Title: Srsf1 Serine/arginine-rich splicing factor 1 in Mus musculus (entries 1 to 257 of 515)

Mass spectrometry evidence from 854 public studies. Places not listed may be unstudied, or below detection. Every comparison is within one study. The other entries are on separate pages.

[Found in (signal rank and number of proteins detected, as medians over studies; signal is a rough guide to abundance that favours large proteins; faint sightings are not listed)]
inhibitory forebrain neurons: rank 28 of 3800 (1 study)
activated CD4+ T cells: rank 40 of 4600 (2 studies, 34 to 45)
hepatoma cells: rank 58 of 8600 (1 study)
bone marrow inflammatory monocytes: rank 67 of 6700 (1 study)
naive CD4+ T cells: rank 63 of 3500 (4 studies, 23 to 170)
pancreatic epithelial cells: rank 100 of 5400 (1 study)
Renca cells: rank 44 of 920 (1 study)
marginal zone B cells: rank 110 of 4900 (1 study)
splenic marginal zone B cells: rank 110 of 4900 (1 study)
orthotopic ovarian tumor: rank 48 of 930 (1 study)
thymus: rank 150 of 7800 (3 studies, 94 to 1600)
spleen B cells: rank 130 of 5900 (2 studies, 120 to 150)
colon epithelium (Mus musculus with Citrobacter rodentium): rank 140 of 6300 (1 study)
cortical GFP-negative cells: rank 110 of 3900 (2 studies, 82 to 140)
Th2 cells: rank 150 of 7200 (2 studies, 54 to 260)
naive CD8+ T cells: rank 130 of 4700 (2 studies, 66 to 180)
pancreatic cancer cells: rank 150 of 7100 (1 study)
CD4+ T cells: rank 140 of 6100 (9 studies, middle half 110 to 180)
ovary: rank 160 of 6900 (2 studies, 110 to 200)
microglia: rank 150 of 5600 (10 studies, middle half 120 to 230)
Neuro-2a cells: rank 150 of 5200 (4 studies, 120 to 290)
MEF cells: rank 150 of 5100 (1 study)
neocortex: rank 150 of 5100 (1 study)
kidney medullary cells: rank 140 of 4200 (1 study)
forebrain excitatory neurons: rank 150 of 4700 (1 study)
testis: rank 170 of 5500 (8 studies, middle half 130 to 300)
round spermatids: rank 180 of 6100 (2 studies)
posterior presomitic mesoderm: rank 200 of 7400 (1 study)
kidney glomerulus: rank 230 of 8800 (1 study)
muscle stem cells: rank 190 of 5900 (2 studies, 140 to 230)
CD8+ T cells: rank 200 of 6500 (15 studies, middle half 150 to 300)
J774A.1 cells: rank 140 of 3200 (2 studies, 120 to 160)
Hoxb8-FL cells: rank 120 of 2600 (1 study)
RAW264.7 cells: rank 170 of 4900 (5 studies, 120 to 310)
cardiac outflow tract: rank 200 of 6200 (1 study)
anterior presomitic mesoderm: rank 220 of 7500 (1 study)
BMA3.1A7 cells: rank 190 of 5500 (1 study)
lineage-negative bone marrow cells: rank 160 of 4000 (1 study)
neural retina: rank 200 of 6200 (2 studies, 170 to 240)
femur: rank 200 of 6200 (1 study)
somites: rank 220 of 7500 (1 study)
dentate gyrus granule cell layer: rank 160 of 3700 (1 study)
E0771 cells: rank 210 of 6000 (1 study)
cancer-associated fibroblasts: rank 200 of 5500 (1 study)
cortical neurons (Mus musculus with West Nile virus): rank 190 of 4800 (1 study)
cytotoxic T cells: rank 230 of 6600 (5 studies, 220 to 400)
pre-B cells: rank 150 of 3000 (2 studies, 100 to 200)
spleen T cells: rank 160 of 3300 (1 study)
T cells: rank 200 of 5100 (4 studies, 170 to 510)
tenocytes: rank 230 of 6200 (1 study)
bone marrow pro/pre-B cells: rank 190 of 4200 (1 study)
cortical neurons: rank 200 of 4900 (9 studies, middle half 180 to 270)
spinal cord macrophages: rank 270 of 8400 (1 study)
natural killer cells: rank 200 of 4600 (1 study)
rod photoreceptors: rank 95 of 1100 (1 study)
lung adenocarcinoma cells: rank 220 of 5500 (1 study)
cortical cultures: rank 150 of 2700 (2 studies, 44 to 260)
small cell lung cancer cells: rank 230 of 5700 (1 study)
splenic CD4+ T cells: rank 120 of 1700 (1 study)
induced regulatory T cells: rank 190 of 3800 (1 study)
hematopoietic stem cells: rank 120 of 1500 (3 studies, 73 to 130)
leukemia stem cells: rank 240 of 6100 (2 studies)
LSK hematopoietic stem and progenitor cells: rank 120 of 1500 (1 study)
activated B cells: rank 270 of 7800 (2 studies, 210 to 340)
alveolar type 2 cells: rank 190 of 3700 (1 study)
neuroblastoma tumor: rank 290 of 8200 (2 studies, 140 to 440)
mIMCD-3 cells: rank 230 of 5100 (2 studies, 200 to 250)
intestinal epithelial cells: rank 270 of 7300 (1 study)
B16-F10 cells: rank 280 of 7400 (1 study)
splenic red pulp macrophages: rank 260 of 6400 (1 study)
spleen: rank 260 of 6300 (12 studies, middle half 200 to 360)
astrocytes: rank 280 of 6800 (2 studies, 220 to 330)
Th17 cells: rank 230 of 4600 (2 studies, 210 to 250)
podocytes: rank 250 of 5500 (2 studies, 180 to 310)
spermatogonia: rank 260 of 5900 (2 studies, 200 to 330)
neural stem cells: rank 200 of 3600 (4 studies, 180 to 350)
spermatocytes: rank 290 of 7000 (1 study)
embryonic cerebral cortex: rank 280 of 6200 (2 studies, 220 to 330)
lung fibroblasts: rank 300 of 7100 (1 study)
AML12 cells: rank 220 of 4100 (3 studies, 220 to 450)
head: rank 270 of 5800 (1 study)
pelvis: rank 280 of 6100 (1 study)
lymph node T cells: rank 300 of 7000 (1 study)
T-cell blasts: rank 230 of 4100 (1 study)
Pfa1 embryonic fibroblasts: rank 160 of 1900 (1 study)
cortical cultures (Mus musculus with Human alphaherpesvirus 1): rank 230 of 4100 (1 study)
hepatocellular carcinoma tumor: rank 120 of 1100 (1 study)
activated splenocytes: rank 260 of 5000 (1 study)
lung tumor-derived cells: rank 160 of 1800 (1 study)
pluripotent stem cells: rank 310 of 7000 (1 study)
MutuDC cells: rank 300 of 6400 (1 study)
forearm bone: rank 300 of 6400 (1 study)
pancreatic cancer organoids: rank 280 of 5100 (1 study)
glomeruli: rank 380 of 9700 (1 study)
jejunum: rank 290 of 5400 (3 studies, 260 to 1900)
Paneth cells (Mus musculus with Salmonella enterica): rank 260 of 4600 (1 study)
MC3T3 cells: rank 86 of 480 (1 study)
peritoneal macrophages: rank 320 of 6800 (1 study)
fibroblasts: rank 320 of 6400 (2 studies, 200 to 430)
preMegE bone marrow progenitors: rank 260 of 4200 (1 study)
C2C12 cells: rank 310 of 6100 (2 studies, 230 to 390)
CGR8 cells: rank 310 of 6000 (1 study)
small intestine epithelium: rank 260 of 4200 (2 studies, 240 to 280)
Paneth cells: rank 280 of 4600 (1 study)
mammary tumor cells: rank 220 of 2800 (2 studies, 210 to 220)
bone marrow neutrophils: rank 250 of 3700 (4 studies, 210 to 540)
Y1 cells: rank 240 of 3400 (1 study)
blood progenitor cells: rank 380 of 8300 (1 study)
bEnd.3 cells: rank 300 of 5300 (2 studies, 260 to 350)
glomerular endothelial cells: rank 260 of 4000 (1 study)
LM3 cells: rank 320 of 5800 (1 study)
spinal cord stem cell cultures: rank 300 of 4900 (1 study)
skin fibroblasts: rank 310 of 5400 (1 study)
retina: rank 260 of 3800 (14 studies, middle half 220 to 340)
mast cells: rank 340 of 6600 (1 study)
NSC-34 cells: rank 340 of 6300 (1 study)
dorsal root ganglion: rank 380 of 7900 (3 studies, 340 to 2200)
tail tendon: rank 210 of 2300 (1 study)
lung tumor: rank 310 of 5000 (2 studies, 170 to 450)
cerebral microvessels: rank 210 of 2300 (1 study)
BV-2 cells: rank 350 of 6000 (5 studies, 130 to 430)
preCFU-E bone marrow progenitors: rank 300 of 4400 (1 study)
paw skin: rank 380 of 6900 (2 studies, 350 to 410)
peritoneal exudate cells: rank 320 of 4700 (1 study)
primary myoblasts: rank 340 of 5000 (2 studies, 220 to 460)
pancreatic islets: rank 350 of 5500 (7 studies, 260 to 760)
type II pneumocytes: rank 190 of 1600 (1 study)
γδT17 cells: rank 370 of 6100 (1 study)
embryonic stem cells: rank 340 of 5000 (25 studies, middle half 170 to 410)
large intestine: rank 420 of 7300 (1 study)
hippocampal CA pyramidal cell layer: rank 300 of 3800 (1 study)
IMG microglial cells: rank 440 of 7700 (2 studies, 390 to 480)
muscle satellite cells: rank 260 of 2700 (1 study)
trachea: rank 180 of 1300 (1 study)
sublingual gland: rank 310 of 3900 (1 study)
cultured microglia: rank 420 of 7000 (1 study)
lung neutrophils: rank 320 of 4000 (2 studies)
Hepa 1-6 cells: rank 400 of 6100 (2 studies, 310 to 490)
C2C12 myotubes: rank 310 of 3700 (4 studies, 160 to 870)
intestinal organoids: rank 350 of 4600 (3 studies, 320 to 370)
mesangial cells: rank 300 of 3500 (1 study)
peritoneal mast cells: rank 350 of 4700 (1 study)
hematopoietic progenitor cells: rank 420 of 6600 (1 study)
CLU177 cells: rank 340 of 4100 (1 study)
NCU10K cells: rank 320 of 3600 (1 study)
Ba/F3 cells: rank 370 of 4900 (3 studies, 280 to 440)
NIH-3T3 cells: rank 350 of 4300 (9 studies, middle half 240 to 420)
cortical thymic epithelial cells: rank 290 of 2900 (1 study)
small intestine: rank 420 of 6000 (2 studies, 250 to 580)
macrophages: rank 400 of 5500 (2 studies, 190 to 610)
bone marrow monocytes: rank 340 of 4100 (1 study)
AML cells: rank 400 of 5600 (1 study)
PMJ2-R cells: rank 100 of 370 (1 study)
cochlea: rank 210 of 1500 (1 study)
embryonic fibroblasts: rank 380 of 4800 (26 studies, middle half 240 to 430)
neural progenitor cells: rank 270 of 2400 (3 studies, 260 to 290)
intestine: rank 480 of 7600 (3 studies, 140 to 1500)
Hoxb8 progenitor cells: rank 380 of 4800 (1 study)
distal colon: rank 430 of 6000 (1 study)
blood myeloid cells: rank 430 of 6000 (1 study)
proximal colon: rank 430 of 5900 (1 study)
B cells: rank 440 of 6000 (3 studies, 130 to 1700)
colon (Mus musculus with Citrobacter rodentium): rank 390 of 4700 (1 study)
immortalized bone marrow-derived macrophages: rank 380 of 4400 (5 studies, 150 to 470)
cerebellum: rank 350 of 3600 (11 studies, middle half 230 to 490)
blastocyst: rank 390 of 4200 (5 studies, 23 to 500)
8-cell embryo: rank 380 of 3900 (2 studies, 100 to 660)
primary hepatocytes: rank 430 of 4900 (2 studies, 230 to 640)
olfactory bulb: rank 380 of 3600 (3 studies, 310 to 680)
peripheral nerve: rank 340 of 2900 (1 study)
gastruloids: rank 450 of 5000 (1 study)
MH22a cells: rank 510 of 6300 (1 study)
calvaria: rank 440 of 4600 (1 study)
hippocampal neurons: rank 560 of 7300 (2 studies, 400 to 710)
N9 microglia: rank 520 of 6300 (1 study)
seminal vesicle: rank 160 of 560 (1 study)
primary neurons: rank 480 of 5000 (2 studies, 360 to 590)
Pfa1 cells: rank 440 of 4100 (1 study)
morula: rank 340 of 2400 (4 studies, 77 to 890)
dorsal root ganglion macrophages: rank 300 of 1900 (1 study)
colon epithelial cells: rank 480 of 4700 (5 studies, 330 to 640)
blood basophils: rank 420 of 3700 (1 study)
kidney abscess (Mus musculus with Staphylococcus aureus): rank 320 of 2100 (1 study)
circle of Willis: rank 440 of 4000 (1 study)
frontal cortex: rank 510 of 5400 (2 studies, 480 to 550)
midbrain: rank 500 of 5100 (1 study)
brain endothelial cells: rank 390 of 3100 (7 studies, 190 to 580)
lung: rank 550 of 5700 (19 studies, middle half 430 to 740)
skin: rank 380 of 2600 (4 studies, 340 to 480)
KP-1 cells: rank 450 of 3600 (1 study)
abscess interface (Mus musculus with Staphylococcus aureus): rank 350 of 2200 (1 study)
CT26 cells: rank 350 of 2100 (1 study)
cone photoreceptors: rank 260 of 1100 (1 study)
iKras PDAC cells: rank 550 of 5100 (1 study)
cortical astrocytes: rank 480 of 3900 (2 studies, 250 to 710)
skeletal muscle endothelial cells: rank 220 of 810 (1 study)
hippocampal graft (Homo sapiens with Mus musculus): rank 690 of 7600 (1 study)
MIN6 cells: rank 600 of 5600 (2 studies, 390 to 800)
fetal liver HSPCs: rank 490 of 3800 (1 study)
lung endothelial cells: rank 240 of 900 (1 study)
LLC cells: rank 590 of 5500 (1 study)
colon crypt stem cells: rank 320 of 1600 (1 study)
stomach: rank 710 of 7700 (3 studies, 380 to 800)
embryo head: rank 700 of 7400 (1 study)
bone marrow: rank 420 of 2600 (5 studies, 290 to 720)
glomerulus: rank 530 of 4200 (5 studies, 460 to 680)
back skin: rank 490 of 3600 (1 study)
4-cell embryo: rank 490 of 3600 (2 studies, 120 to 860)
preosteoclasts: rank 610 of 5600 (1 study)
EpH4 cells: rank 350 of 1800 (1 study)
sciatic nerve: rank 610 of 5500 (6 studies, 390 to 970)
heart endothelial cells: rank 240 of 820 (1 study)
J774A.1 cells (Mus musculus with Mycobacterium smegmatis): rank 170 of 430 (1 study)
bone marrow stromal cells: rank 240 of 800 (1 study)
late 2-cell embryo: rank 620 of 5200 (2 studies, 140 to 1100)
gonadal adipose tissue: rank 700 of 6400 (1 study)
colon absorptive progenitor cells: rank 350 of 1600 (1 study)
nucleus pulposus: rank 570 of 4300 (1 study)
spinal cord neural stem cells: rank 640 of 5400 (1 study)
pancreas: rank 740 of 7000 (3 studies, 550 to 960)
B16 cells: rank 670 of 5600 (1 study)
colon: rank 520 of 3400 (11 studies, middle half 380 to 710)
subcutaneous white adipose tissue: rank 700 of 6100 (3 studies, 640 to 2000)
late 1-cell embryo: rank 670 of 5200 (2 studies, 170 to 1200)
reprogrammed hepatocytes: rank 570 of 3800 (1 study)
bone marrow-derived dendritic cells (Mus musculus with Murine coronavirus): rank 470 of 2600 (1 study)
activated T cells: rank 450 of 2300 (1 study)
cortical projection neurons: rank 360 of 1400 (1 study)
colon enterocytes: rank 370 of 1500 (1 study)
prostate: rank 530 of 3100 (2 studies, 520 to 540)
forepaw: rank 560 of 3500 (1 study)
osteoclasts: rank 570 of 3400 (1 study)
adipose tissue: rank 780 of 6500 (1 study)
Hoxb8-derived neutrophils: rank 610 of 3900 (1 study)
bone marrow-derived dendritic cells: rank 530 of 2900 (2 studies, 520 to 530)
submandibular gland: rank 610 of 3900 (1 study)
thoracic aorta: rank 880 of 7900 (1 study)
lens: rank 550 of 3100 (2 studies, 440 to 660)
gonadal white adipocytes: rank 880 of 7600 (1 study)
MPC3 cells: rank 510 of 2500 (1 study)
ileum (Mus musculus with Schistosoma mansoni): rank 340 of 1100 (1 study)
RIL-175 cells: rank 450 of 1900 (1 study)
calvarial osteoblasts: rank 720 of 4800 (1 study)
visceral adipose tissue: rank 830 of 6300 (2 studies, 270 to 1400)
embryo: rank 770 of 5400 (2 studies, 300 to 1200)
forebrain: rank 730 of 4700 (2 studies, 290 to 1200)
brainstem: rank 760 of 5000 (2 studies, 410 to 1100)
colon secretory progenitor cells: rank 360 of 1100 (1 study)
ileum: rank 440 of 1600 (3 studies, 300 to 980)
dentate gyrus: rank 680 of 3800 (2 studies, 560 to 790)
brain: rank 760 of 4700 (42 studies, middle half 540 to 1000)
kidney: rank 790 of 5100 (24 studies, middle half 590 to 930)
subcutaneous adipose tissue: rank 880 of 6200 (2 studies, 430 to 1300)
lymph node fibroblastic reticular cells: rank 590 of 2800 (1 study)
cerebral cortex: rank 750 of 4400 (16 studies, middle half 510 to 1300)
cultured hippocampal neurons: rank 750 of 4400 (1 study)
heart left ventricle: rank 750 of 4200 (5 studies, 500 to 2400)